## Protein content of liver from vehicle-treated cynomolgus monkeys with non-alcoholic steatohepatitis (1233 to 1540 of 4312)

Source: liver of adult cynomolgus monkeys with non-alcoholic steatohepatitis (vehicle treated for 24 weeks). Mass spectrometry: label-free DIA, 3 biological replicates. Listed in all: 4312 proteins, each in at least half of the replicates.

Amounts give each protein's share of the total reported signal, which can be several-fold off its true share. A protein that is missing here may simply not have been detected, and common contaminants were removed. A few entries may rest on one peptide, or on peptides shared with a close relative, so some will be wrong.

MOCS2 (Molybdopterin synthase sulfur carrier subunit): 58 ppm; EGM_02739 (SAP domain-containing protein): 58 ppm; EGM_20608 (Translation initiation factor eIF2B subunit beta): 58 ppm; A0A2K5V982 (SERPIN domain-containing protein): 58 ppm; EGM_11622 (Major vault protein): 58 ppm; PDCD6IP (BRO1 domain-containing protein): 58 ppm; COPA (Uncharacterized protein): 58 ppm; TWF1 (Uncharacterized protein): 58 ppm; ERAP1 (Aminopeptidase): 58 ppm; EGM_05379 (Superoxide dismutase copper chaperone): 58 ppm; A0A2K5UE84 (EF-hand domain-containing protein): 58 ppm; VPS35 (Vacuolar protein sorting-associated protein 35): 58 ppm; EGM_13457 (Tenascin-X): 57 ppm; EGM_14768 (Guanylate cyclase domain-containing protein): 57 ppm; LSM7 (Sm domain-containing protein): 57 ppm; AP2B1 (AP complex subunit beta): 57 ppm; NQO1 (Flavodoxin_2 domain-containing protein): 57 ppm; CD59 (CD59 glycoprotein): 57 ppm; PPFIBP1 (Uncharacterized protein): 57 ppm; EGM_19002 (Heterogeneous nuclear ribonucleoprotein H2): 57 ppm; SEC11A (Signal peptidase complex catalytic subunit SEC11): 57 ppm; PCTP (START domain-containing protein): 57 ppm; DSTN (ADF-H domain-containing protein): 57 ppm; ATP6V1B2 (Uncharacterized protein): 57 ppm; EGM_17874 (Sickle tail protein-like protein): 57 ppm; CLEC4G (C-type lectin domain-containing protein): 57 ppm.
G7P712 (GOLD domain-containing protein): 57 ppm; G7P6P6 (60S ribosomal protein L36a-like): 56 ppm; EGM_11173 (Glycerol-3-phosphate dehydrogenase): 56 ppm; PDHB (Pyruvate dehydrogenase E1 component subunit beta): 56 ppm; ACSM5 (Uncharacterized protein): 56 ppm; EGM_11919 (AP-1 complex subunit gamma): 56 ppm; EPS8L2 (Uncharacterized protein): 56 ppm; GPAM (Glycerol-3-phosphate acyltransferase 1, mitochondrial): 56 ppm; DEPDC5 (14_3_3 domain-containing protein): 56 ppm; IARS2 (Isoleucine--tRNA ligase, mitochondrial): 56 ppm; ITIH4 (Uncharacterized protein): 56 ppm; ESPN (Espin): 56 ppm; EGM_16632 (PH domain-containing protein): 56 ppm; G8F398 (J domain-containing protein): 55 ppm; PRODH2 (Proline dehydrogenase): 55 ppm; MTCH1 (Uncharacterized protein): 55 ppm; ACOX2 (Acyl-coenzyme A oxidase): 55 ppm; A0A2K5X046 (UBIQUITIN_CONJUGAT_2 domain-containing protein): 55 ppm; DHX9 (Uncharacterized protein): 55 ppm; MYDGF (Uncharacterized protein): 55 ppm; HEBP1 (Heme-binding protein 1): 55 ppm; A0A2K5U351 (AAA domain-containing protein): 55 ppm; EGM_02499 (Ig-like domain-containing protein): 55 ppm; RABL3 (Uncharacterized protein): 55 ppm; BCL2L13 (Uncharacterized protein): 55 ppm; RPL29 (Large ribosomal subunit protein eL29): 54 ppm.
SLC4A4 (Anion exchange protein): 54 ppm; MRI1 (Methylthioribose-1-phosphate isomerase): 54 ppm; EGM_00914 (G protein subunit alpha i3): 54 ppm; EZR (FERM domain-containing protein): 54 ppm; GLYATL1 (Uncharacterized protein): 54 ppm; G7NXA6 (Complex1_49kDa domain-containing protein): 54 ppm; NUDT2 (Nudix hydrolase domain-containing protein): 54 ppm; A0A2K5U6G5 (Heterogeneous nuclear ribonucleoprotein U-like protein 2): 54 ppm; PHYH (Uncharacterized protein): 53 ppm; PLBD1 (Phospholipase B-like): 53 ppm; ASNA1 (ATPase ASNA1): 53 ppm; EGM_09177 (ELAV-like protein): 53 ppm; I7GA11 (CUE domain-containing protein): 53 ppm; A0A2K5U9A9 (Uncharacterized protein): 53 ppm; EGM_06770 (Protein NipSnap-like protein 3A): 53 ppm; USP24 (Uncharacterized protein): 53 ppm; CLYBL (HpcH_HpaI domain-containing protein): 53 ppm; PRRC1 (NTPase_I-T domain-containing protein): 53 ppm; EGM_05913 (Integrin-linked protein kinase): 53 ppm; ELP3 (Elongator complex protein 3): 53 ppm; CTSH (Uncharacterized protein): 53 ppm; BCKDHA (2-oxoisovalerate dehydrogenase subunit alpha): 53 ppm; MYO1C (Uncharacterized protein): 53 ppm; A0A2K5VU94 (Coiled-coil_56 domain-containing protein): 53 ppm; IYD (Nitroreductase domain-containing protein): 53 ppm; SNX1 (Sorting nexin-1): 52 ppm.
SLC39A14 (Uncharacterized protein): 52 ppm; EGM_03923 (Serine/threonine-protein phosphatase PGAM5, mitochondrial): 52 ppm; USP14 (Ubiquitin carboxyl-terminal hydrolase): 52 ppm; PTBP1 (Uncharacterized protein): 52 ppm; EGM_17370 (Fe-ADH domain-containing protein): 52 ppm; KANK3 (ANK_REP_REGION domain-containing protein): 52 ppm, detected in 2 of 3; Mafa-A (MHC class I antigen): 52 ppm; IMMT (MICOS complex subunit MIC60): 52 ppm; EGM_06861 (Talin-1): 52 ppm; ACAD10 (Uncharacterized protein): 52 ppm; G7PF06 (Protein transport protein Sec24C): 52 ppm; UPB1 (CN hydrolase domain-containing protein): 52 ppm; Mhc-Mafa-F (MHC class I F chain): 52 ppm; EGM_01994 (Exportin-2): 52 ppm; IGFALS (Uncharacterized protein): 52 ppm; AP2A2 (AP-2 complex subunit alpha): 52 ppm; CTTN (SH3 domain-containing protein): 52 ppm; APEH (Peptidase_S9 domain-containing protein): 52 ppm; AFG3L2 (AAA domain-containing protein): 52 ppm; SIGMAR1 (Uncharacterized protein): 52 ppm; EGM_13170 (Leukocyte elastase inhibitor): 51 ppm; TTC36 (TPR_REGION domain-containing protein): 51 ppm; EGM_07253 (Aspartoacylase): 51 ppm; ABCA8 (Uncharacterized protein): 51 ppm; SCAP (SSD domain-containing protein): 51 ppm, detected in 2 of 3; LHPP (Uncharacterized protein): 51 ppm.
EGM_16567 (Protein transport protein SEC23): 51 ppm; EIF6 (Eukaryotic translation initiation factor 6): 51 ppm; EGM_14871 (Sorbin and SH3 domain-containing protein 2): 51 ppm; AP1M1 (MHD domain-containing protein): 51 ppm; DPYSL2 (Amidohydro-rel domain-containing protein): 51 ppm; FBLL1 (Fibrillarin like 1): 51 ppm; SERPING1 (SERPIN domain-containing protein): 51 ppm; EGM_07166 (Osteoglycin): 50 ppm; H2AFV (Histone H2A): 50 ppm; EGM_07861 (26S proteasome regulatory subunit S3): 50 ppm; GMPR2 (GMP reductase): 50 ppm; I7GJQ5 (Transaldolase): 50 ppm; EGM_04257 (Uncharacterized protein): 50 ppm; YWHAG (14_3_3 domain-containing protein): 50 ppm; SNU13 (NHP2-like protein 1): 50 ppm; XPNPEP1 (Uncharacterized protein): 50 ppm; ATOX1 (HMA domain-containing protein): 50 ppm; ATP2A2 (Calcium-transporting ATPase): 50 ppm; A0A2K5VGZ9 (medium-chain acyl-CoA ligase): 50 ppm; ALDH16A1 (Aldehyde dehydrogenase family 16 member A1): 50 ppm; FGGY (Uncharacterized protein): 50 ppm; DBT (Dihydrolipoamide acetyltransferase component of pyruvate dehydrogenase complex): 50 ppm; ARL6IP5 (PRA1 family protein 3): 50 ppm; I7GPH0 (Macaca fascicularis brain cDNA clone: QtrA-16359, similar to human ribosomal protein S17 (RPS17), mRNA, RefSeq: NM_001021.2): 50 ppm; AASS (Uncharacterized protein): 49 ppm; BICDL2 (Uncharacterized protein): 49 ppm.
EGM_02472 (SERPIN domain-containing protein): 49 ppm; A0A2K5V4Q0 (Receptor expression-enhancing protein): 49 ppm; EGM_04839 (Importin N-terminal domain-containing protein): 49 ppm; RASAL3 (Ras-GAP domain-containing protein): 49 ppm, detected in 2 of 3; CLPTM1 (Uncharacterized protein): 49 ppm; ANKEF1 (Uncharacterized protein): 49 ppm; GSTA3 (Glutathione S-transferase A3): 49 ppm; EGM_03064 (Golgi transport 1-like protein B): 49 ppm; ATP8 (ATP synthase protein 8): 49 ppm; PREP (Uncharacterized protein): 49 ppm; SNX5 (Sorting nexin): 49 ppm; ABCB10 (Uncharacterized protein): 49 ppm; EGM_18359 (Leucine-rich repeat protein SHOC-2): 49 ppm; LMF2 (Lipase maturation factor): 49 ppm; GAA (P-type domain-containing protein): 49 ppm; NDUFS7 (Oxidored_q6 domain-containing protein): 49 ppm; I7G2X0 (Macaca fascicularis brain cDNA clone: QmoA-12372, similar to human Ras-related GTP binding A (RRAGA), mRNA, RefSeq: NM_006570.3): 48 ppm; ILF3 (Uncharacterized protein): 48 ppm; EGM_09792 (SGNH_hydro domain-containing protein): 48 ppm; LMAN2 (L-type lectin-like domain-containing protein): 48 ppm; EGM_06891 (Galactose-1-phosphate uridylyltransferase): 48 ppm; EGM_03383 (MIR-interacting saposin-like protein): 48 ppm; A0A2K5VIY7 (PB1 domain-containing protein): 48 ppm; EGM_17434 (Adipocyte-type fatty acid-binding protein): 48 ppm; IFI16 (Gamma-interferon-inducible protein 16): 48 ppm; EGM_11086 (Signal recognition particle receptor subunit beta): 48 ppm.
Q4R569 (Brain cDNA, clone: QccE-16621, similar to human phenylalanine-tRNA synthetase-like, beta subunit(FARSLB)): 48 ppm; I7GHC6 (Vesicle-associated membrane protein-associated protein A): 48 ppm; AMPD2 (AMP deaminase): 48 ppm; GHITM (Uncharacterized protein): 48 ppm; A0A2K5TJS4 (Protein S100): 48 ppm; ST6GAL1 (Uncharacterized protein): 47 ppm; PAICS (AIRC domain-containing protein): 47 ppm; AMFR (Uncharacterized protein): 47 ppm; RCC1 (Regulator of chromosome condensation): 47 ppm; ABCA6 (Uncharacterized protein): 47 ppm; NDRG4 (Uncharacterized protein): 47 ppm; G8F5P8 (DNA-(apurinic or apyrimidinic site) lyase): 47 ppm; EGM_04903 (BcrAD_BadFG domain-containing protein): 47 ppm; DUSP3 (Dual specificity protein phosphatase): 47 ppm; NDUFA10 (NADH dehydrogenase [ubiquinone] 1 alpha subcomplex subunit 10, mitochondrial): 47 ppm; A0A2K5UY14 (RNA-binding protein FUS): 47 ppm; IQGAP1 (Uncharacterized protein): 47 ppm; NARS1 (Asparagine--tRNA ligase, cytoplasmic): 47 ppm; EGM_20105 (Conserved oligomeric Golgi complex subunit 2): 47 ppm; RAB21 (Uncharacterized protein): 47 ppm; DDX17 (Uncharacterized protein): 47 ppm; FAAH (Amidase domain-containing protein): 47 ppm; IDO2 (Uncharacterized protein): 47 ppm; MYH14 (Uncharacterized protein): 47 ppm; EGM_04394 (Calcium binding protein 39): 47 ppm; ACTR1B (Uncharacterized protein): 47 ppm.
SFPQ (Uncharacterized protein): 46 ppm; ITPR2 (Uncharacterized protein): 46 ppm; SULT1B1 (Sulfotransferase): 46 ppm; I7G3U9 (Macaca fascicularis brain cDNA clone: QorA-14055, similar to human Ras suppressor protein 1 (RSU1), transcript variant 1, mRNA, RefSeq: NM_012425.3): 46 ppm; Q4R6U9 (CS domain-containing protein): 46 ppm; NPEPPS (Aminopeptidase): 46 ppm; BRCC3 (MPN domain-containing protein): 46 ppm; DDX1 (ATP-dependent RNA helicase DDX1): 46 ppm; A0A2K5WVE7 (Uncharacterized protein): 46 ppm; EGM_10872 (WD_REPEATS_REGION domain-containing protein): 46 ppm; MGST3 (Uncharacterized protein): 46 ppm; MACROD1 (Macro domain-containing protein): 46 ppm; RPS6KA3 (Ribosomal protein S6 kinase): 46 ppm; EGM_13636 (Solute carrier family 29 member 1 (Augustine blood group)): 46 ppm; I7GML4 (LRRcap domain-containing protein): 46 ppm; TMEM135 (TMEM135_C_rich domain-containing protein): 45 ppm; A0A2K5TRC2 (Cysteine and glycine-rich protein 1): 45 ppm; EGM_01939 (Vesicle-associated membrane protein-associated protein B/C): 45 ppm; HP1BP3 (Uncharacterized protein): 45 ppm; TMX1 (Thioredoxin domain-containing protein): 45 ppm; NDUFS5 (NADH dehydrogenase [ubiquinone] iron-sulfur protein 5): 45 ppm; GART (Trifunctional purine biosynthetic protein adenosine-3): 45 ppm; EGM_10819 (Peroxisomal bifunctional enzyme): 45 ppm; FABP5 (FABP domain-containing protein): 45 ppm; NDUFA6 (NADH dehydrogenase [ubiquinone] 1 alpha subcomplex subunit 6): 45 ppm; SLC22A18 (MFS domain-containing protein): 45 ppm.
STAB1 (Uncharacterized protein): 45 ppm; CDC42 (Cell division control protein 42 homolog): 45 ppm; ND5 (NADH-ubiquinone oxidoreductase chain 5): 45 ppm; A0A2K5WXG5 (Beta-glucuronidase): 45 ppm; NDUFA9 (NmrA domain-containing protein): 45 ppm; B3Y6B7 (Monocyte differentiation antigen CD14): 44 ppm; A0A2K5U9V6 (LIM and senescent cell antigen-like-containing domain protein): 44 ppm; EGM_08841 (Haloacid dehalogenase-like hydrolase domain-containing protein 2): 44 ppm; A0A2K5U5S6 (PX domain-containing protein): 44 ppm; EGM_14571 (Ragulator complex protein LAMTOR3): 44 ppm; A0A2K5X3G2 (LIM zinc-binding domain-containing protein): 44 ppm; Q4R5Y3 (Testis cDNA, clone: QtsA-19846, similar to human inorganic pyrophosphatase 2 (PPA2), transcript variant1): 44 ppm; EGM_12941 (Calumenin): 44 ppm; MTDH (Uncharacterized protein): 44 ppm; A0A2K5W0N0 (Tropomyosin alpha-4 chain): 44 ppm; A0A2K5WIF3 (Myosin phosphatase Rho-interacting protein): 44 ppm; SLIRP (RRM domain-containing protein): 44 ppm; G7NZT7 (V-type proton ATPase catalytic subunit A): 44 ppm; I7G9C4 (Protein FAM136A): 44 ppm; PRKAA1 (Non-specific serine/threonine protein kinase): 44 ppm; VWA8 (VWFA domain-containing protein): 44 ppm; SEC61A1 (Plug_translocon domain-containing protein): 44 ppm; ACSL5 (Acyl-CoA synthetase long chain family member 5): 44 ppm; EGM_19901 (26S proteasome non-ATPase regulatory subunit 4): 44 ppm; COASY (CTP_transf_like domain-containing protein): 44 ppm; A0A2K5UF80 (Ig-like domain-containing protein): 43 ppm.
FASN (Carrier domain-containing protein): 43 ppm; GNPNAT1 (Glucosamine 6-phosphate N-acetyltransferase): 43 ppm; EGM_04975 (HTTM domain-containing protein): 43 ppm; EGM_18166 (APOBEC1 complementation factor): 43 ppm; EIF3B (Eukaryotic translation initiation factor 3 subunit B): 43 ppm; NCLN (Peptidase_M28 domain-containing protein): 43 ppm; SENP3 (Macaca fascicularis brain cDNA clone: QmoA-12354, similar to human eukaryotic translation initiation factor 4A, isoform 1(EIF4A1), mRNA, RefSeq: NM_001416.1): 43 ppm; PSMD1 (26S proteasome non-ATPase regulatory subunit 1): 43 ppm; HDGF (PWWP domain-containing protein): 43 ppm; STAT3 (Signal transducer and activator of transcription): 43 ppm; TMED1 (GOLD domain-containing protein): 43 ppm; TNC (Uncharacterized protein): 43 ppm; DPP4 (Uncharacterized protein): 43 ppm; A0A2K5TRQ6 (COX assembly mitochondrial protein): 43 ppm; EIF3D (Eukaryotic translation initiation factor 3 subunit D): 43 ppm; TM9SF4 (Transmembrane 9 superfamily member): 42 ppm; ACAD9 (Uncharacterized protein): 42 ppm; ARL8A (Uncharacterized protein): 42 ppm; AS3MT (Methyltranfer_dom domain-containing protein): 42 ppm; CCDC90B (Uncharacterized protein): 42 ppm; CTSA (Carboxypeptidase): 42 ppm; DDX6 (Uncharacterized protein): 42 ppm; METAP2 (Methionine aminopeptidase 2): 42 ppm; PPCS (Uncharacterized protein): 42 ppm; EGM_18110 (Macaca fascicularis brain cDNA clone: QflA-17517, similar to human vacuolar protein sorting 26 (yeast) (VPS26), mRNA, RefSeq: NM_004896.2): 42 ppm; SEC24D (Uncharacterized protein): 42 ppm.
EGM_06854 (Histidine triad nucleotide-binding protein 2, mitochondrial): 42 ppm; EGM_03877 (GOLD domain-containing protein): 42 ppm; IDE (Uncharacterized protein): 42 ppm; NDUFA5 (NADH dehydrogenase [ubiquinone] 1 alpha subcomplex subunit 5): 42 ppm; RBMX (RNA-binding motif protein, X chromosome): 42 ppm; CA14 (Alpha-carbonic anhydrase domain-containing protein): 42 ppm; G7P918 (Beta-hexosaminidase): 42 ppm; CCT5 (T-complex protein 1 subunit epsilon): 42 ppm; EGM_18692 (USP domain-containing protein): 42 ppm; UBE2L6 (UBIQUITIN_CONJUGAT_2 domain-containing protein): 42 ppm; EGM_16532 (Iron-sulfur cluster transfer protein NUBPL): 42 ppm; A0A2K5WGE4 (NAD-capped RNA hydrolase NUDT12): 42 ppm; EGM_15636 (Arginine--tRNA ligase, cytoplasmic): 42 ppm; MATR3 (Matrin-3): 42 ppm; EGM_10673 (Glutamine--tRNA ligase): 42 ppm; PLIN2 (Perilipin): 42 ppm; PSMC6 (AAA domain-containing protein): 41 ppm; LONP2 (Lon protease homolog 2, peroxisomal): 41 ppm; A0A2K5X385 (DUF1279 domain-containing protein): 41 ppm; TWF2 (Uncharacterized protein): 41 ppm; EGM_05460 (Testilin): 41 ppm; ME2 (Malic enzyme): 41 ppm; MARS (Uncharacterized protein): 41 ppm; EGM_05669 (SH3 domain-containing protein 6511): 41 ppm; CMAS (Uncharacterized protein): 41 ppm; ABCB6 (Uncharacterized protein): 41 ppm.
EGM_19307 (3Beta_HSD domain-containing protein): 41 ppm; TAGLN2 (Transgelin): 41 ppm; NUP107 (Nuclear pore complex protein): 41 ppm; GCK (Phosphotransferase): 41 ppm; PFKL (ATP-dependent 6-phosphofructokinase): 41 ppm; CDIPT (Uncharacterized protein): 41 ppm; TM9SF3 (Transmembrane 9 superfamily member): 40 ppm; DARS2 (AA_TRNA_LIGASE_II domain-containing protein): 40 ppm; NT5E (Uncharacterized protein): 40 ppm; EGM_02064 (Alpha-tocopherol transfer protein-like protein): 40 ppm; INMT (Indolethylamine N-methyltransferase): 40 ppm; HSD17B12 (Very-long-chain 3-oxoacyl-CoA reductase): 40 ppm; CHI3L1 (Glyco_18 domain-containing protein): 40 ppm; EGM_18269 (CutC domain-containing protein): 40 ppm; HNRNPA3 (Uncharacterized protein): 40 ppm; EGM_01147 (FAD synthase): 40 ppm; GPX4 (Glutathione peroxidase): 40 ppm; EGM_20027 (Sm domain-containing protein): 40 ppm; NHERF1 (Na(+)/H(+) exchange regulatory cofactor NHE-RF1): 40 ppm; ABHD16A (Phosphatidylserine lipase ABHD16A): 40 ppm; EGM_19615 (LRRcap domain-containing protein): 40 ppm; A0A2K5V997 (SERPIN domain-containing protein): 40 ppm.